Small molecules in kidney interstitial fluid of adult mice

Interstitial fluid was collected from freshly excised, saline-washed kidney pieces by gentle centrifugation through a nylon mesh. The kidneys came from roughly 12-week-old C57BL/6J;129/SvJ hybrid mice. Polar metabolites in the fluid were measured by HILIC LC-MS. The study is part of a project on clear cell renal carcinoma metabolism that used organ fluids as a reference for nutrient availability.

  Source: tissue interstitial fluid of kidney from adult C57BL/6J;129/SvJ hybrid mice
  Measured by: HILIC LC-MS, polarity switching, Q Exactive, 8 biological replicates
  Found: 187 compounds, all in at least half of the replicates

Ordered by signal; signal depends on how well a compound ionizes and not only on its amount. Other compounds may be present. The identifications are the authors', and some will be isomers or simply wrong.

| Molecule | Detected in |
| --- | --- |
| Betaine | 8/8 |
| Glycerophosphocholine | 8/8 |
| Carnitine | 8/8 |
| CAR 2:0 | 8/8 |
| Choline | 8/8 |
| Creatine | 8/8 |
| Proline | 8/8 |
| Phosphocholine | 8/8 |
| Taurine | 8/8 |
| Glutamine | 8/8 |
| Hypoxanthine | 8/8 |
| Lactic acid | 8/8 |
| Pyroglutamic acid | 8/8 |
| Glutamic acid | 8/8 |
| Malic acid | 8/8 |
| Gluconic acid | 8/8 |
| Guanidoacetic acid | 8/8 |
| Nicotinamide | 8/8 |
| Citric acid | 8/8 |
| Creatinine | 8/8 |
| Valine | 8/8 |
| CAR 3:0 | 8/8 |
| Leucine | 8/8 |
| Tyrosine | 8/8 |
| Glucuronic acid | 8/8 |
| Methionine | 8/8 |
| Histidine | 8/8 |
| Xanthine | 8/8 |
| Deoxycarnitine | 8/8 |
| Aspartic acid | 8/8 |
| Arginine | 8/8 |
| Inosine | 8/8 |
| Phenylalanine | 8/8 |
| Tryptophan | 8/8 |
| Alanine | 8/8 |
| 2-Phosphoglyceric acid or 3-Phosphoglyceric acid | 8/8 |
| Isoleucine | 8/8 |
| Threonine | 8/8 |
| Glycerol 3-phosphate | 8/8 |
| CAR 4:0;OH | 8/8 |
| 5-Aminovaleric acid | 8/8 |
| CAR 4:0 | 8/8 |
| N6,N6,N6-Trimethyllysine | 8/8 |
| Lysine | 8/8 |
| Uracil | 8/8 |
| Phenol sulfate | 8/8 |
| Pipecolic acid | 8/8 |
| Dimethylarginine | 8/8 |
| Glycerophosphoethanolamine | 8/8 |
| CAR 5:0;OH | 8/8 |
| Pantothenic acid | 8/8 |
| Ureidopropionic acid | 8/8 |
| Indoxyl sulfate | 8/8 |
| 4-Guanidinobutanoic acid | 8/8 |
| Uric acid | 8/8 |
| Phosphoenolpyruvic acid | 8/8 |
| Hippuric acid | 8/8 |
| Phosphoethanolamine | 8/8 |
| Fumaric acid | 8/8 |
| N2-Acetylornithine | 8/8 |
| Citrulline | 8/8 |
| Uridine | 8/8 |
| Glucose | 8/8 |
| Glycine | 8/8 |
| AMP | 8/8 |
| CAR 5:0 | 8/8 |
| beta-Alanine | 8/8 |
| Thiamine | 8/8 |
| Aminoadipic acid | 8/8 |
| Ornithine | 8/8 |
| Serine | 8/8 |
| Adenosine | 8/8 |
| Glutarylcarnitine | 8/8 |
| Asparagine | 8/8 |
| N6-Acetyllysine | 8/8 |
| Aconitic acid | 8/8 |
| N-Acetylserine | 8/8 |
| Glycerophosphoglycerol | 8/8 |
| 4-Hydroxyproline | 8/8 |
| Succinic acid | 8/8 |
| CAR 16:0 | 8/8 |
| CAR 18:1 | 8/8 |
| N-Acetylhistidine | 8/8 |
| Guanosine | 8/8 |
| Pentose phosphate | 8/8 |
| Indole-3-lactic acid | 8/8 |
| 5'-Methylthioadenosine | 8/8 |
| N-Acetylglutamic acid | 8/8 |
| Glucose 6-phosphate | 8/8 |
| Hexanoylglycine | 8/8 |
| Fructose 6-phosphate | 8/8 |
| CAR 3:0;DC | 8/8 |
| Homocitrulline | 8/8 |
| N-Acetylglutamine | 8/8 |
| Anserine | 8/8 |
| S-Adenosylhomocysteine | 8/8 |
| N-Acetylhexosamine phosphate | 8/8 |
| Carnosine | 8/8 |
| S-Adenosylmethionine | 8/8 |
| IMP | 8/8 |
| Pseudouridine | 8/8 |
| Argininosuccinic acid | 8/8 |
| Succinyladenosine | 8/8 |
| N-Acetylasparagine | 8/8 |
| CAR 16:1 | 8/8 |
| GMP | 8/8 |
| N-Acetylaspartic acid | 8/8 |
| Sedoheptulose 7-phosphate | 8/8 |
| Orotidine | 8/8 |
| UMP | 8/8 |
| N-Acetylarginine | 8/8 |
| N-Acetylhexosamine | 8/8 |
| CAR 14:1 | 8/8 |
| CAR 14:0 | 8/8 |
| 3-Hydroxytrimethyllysine | 8/8 |
| CAR 18:1;OH | 8/8 |
| 2-Oxoglutaric acid | 8/8 |
| gamma-Glutamylvaline | 8/8 |
| XMP | 8/8 |
| Indole-3-pyruvic acid | 8/8 |
| Hypotaurine | 8/8 |
| CAR 16:0;OH | 8/8 |
| gamma-Glutamylphenylalanine | 8/8 |
| N-Acetylneuraminic acid | 8/8 |
| CAR 18:2 | 8/8 |
| Dihydroxyacetone phosphate or Glyceraldehyde 3-phosphate | 8/8 |
| gamma-Glutamylglycine | 8/8 |
| Xanthosine | 8/8 |
| Nicotinamide riboside | 8/8 |
| UDP-N-acetylglucosamine | 8/8 |
| CAR 16:1;OH | 8/8 |
| CDP-choline | 8/8 |
| CAR 14:1;OH | 8/8 |
| CAR 18:0 | 8/8 |
| Adenylosuccinic acid | 8/8 |
| UDP-glucose | 8/8 |
| ADP | 8/8 |
| Methionine sulfoxide | 8/8 |
| NAD+ | 8/8 |
| Guanine | 8/8 |
| NMN | 8/8 |
| Glycylglycine | 8/8 |
| gamma-Glutamylglutamic acid | 8/8 |
| gamma-Glutamylproline | 8/8 |
| 4-Hydroxyphenyllactic acid | 8/8 |
| Guanidinosuccinic acid | 8/8 |
| CMP | 8/8 |
| Kynurenic acid | 8/8 |
| Glycerophosphoinositol | 8/8 |
| N-Acetylmethionine | 8/8 |
| Xanthurenic acid | 8/8 |
| Homocysteine | 8/8 |
| CAR 14:2 | 8/8 |
| 4-Hydroxyphenylpyruvic acid | 8/8 |
| N-Acetylphenylalanine | 8/8 |
| Homoarginine | 8/8 |
| Orotic acid | 8/8 |
| CAR 16:2 | 8/8 |
| CDP-ethanolamine | 8/8 |
| epsilon-(gamma-Glutamyl)lysine | 8/8 |
| Cystathionine | 8/8 |
| FAD | 8/8 |
| CAR 16:2;OH | 8/8 |
| gamma-Glutamylglutamine | 8/8 |
| Hexosamine phosphate | 8/8 |
| ATP | 8/8 |
| N-Formylkynurenine | 8/8 |
| Dihydroorotic acid | 8/8 |
| S-(2-Succinyl)cysteine | 8/8 |
| gamma-Glutamylcysteine | 8/8 |
| Hexanoylglutamine | 8/8 |
| NADP+ | 8/8 |
| CoA | 8/8 |
| Kynurenine | 7/8 |
| Cyclic ADP-ribose | 8/8 |
| UDP | 7/8 |
| N-Carbamoylaspartic acid | 8/8 |
| GDP | 8/8 |
| NADH | 8/8 |
| GDP-glucose | 8/8 |
| beta-Citrylglutamic acid | 8/8 |
| GDP-fucose | 8/8 |
| ADP-ribose | 7/8 |
| N-Acetylaspartylglutamic acid | 8/8 |
| NADPH | 8/8 |
| AICAR | 7/8 |
| cAMP | 7/8 |

Guanidinoacetic acid also appears among the more abundant compounds; the kidney makes this first intermediate of creatine synthesis. Collection by centrifugation may include some blood and material from damaged cells.